== A8K787, ADP/ATP translocase, Homo sapiens ==

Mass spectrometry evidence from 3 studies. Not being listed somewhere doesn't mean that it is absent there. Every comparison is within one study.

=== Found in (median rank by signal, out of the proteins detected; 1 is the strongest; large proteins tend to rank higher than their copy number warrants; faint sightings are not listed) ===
liver microtissues — rank 120 of 1300 (1 study)
craniopharyngioma — rank 1000 of 5300 (1 study)
gingival fibroblasts (Homo sapiens with Human alphaherpesvirus 1) — rank 1400 of 5200 (1 study)

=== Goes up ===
HSV-1 infection 72 h vs 0 h [human gingival fibroblasts cultured in vitro]: 1.6× (n=3)